**PA2631 Probable acetyl transferase, Pseudomonas aeruginosa [Q9I0K7]**

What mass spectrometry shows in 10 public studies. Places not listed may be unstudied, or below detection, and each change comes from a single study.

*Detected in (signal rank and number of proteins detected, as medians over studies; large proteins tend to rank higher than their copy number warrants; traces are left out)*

  cultured cells — #1300 of 3300 (7 studies, 540 to 1900)
  cultured cells (Pseudomonas aeruginosa with Pseudomonas phage phiKZ) — #1600 of 3000 (2 studies, 1400 to 1800)
  cultured cells (Pseudomonas aeruginosa with Pseudomonas phage WCHPA-P1) — #2400 of 3400 (1 study)

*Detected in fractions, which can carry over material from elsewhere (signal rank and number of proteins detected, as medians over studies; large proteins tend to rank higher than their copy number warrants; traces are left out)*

  cultured cells, soluble fraction — #450 of 2200 (1 study)

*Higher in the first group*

  hydrogen peroxide (2 h) vs untreated 2 h control — Pseudomonas aeruginosa clinical isolate LESB58 grown in cation-adjusted Mueller-Hinton broth — 2× (n=4)

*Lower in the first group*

  carbenicillin (4 h) vs untreated 4 h control — Pseudomonas aeruginosa clinical isolate LESB58 grown in cation-adjusted Mueller-Hinton broth — 1.6× (n=4)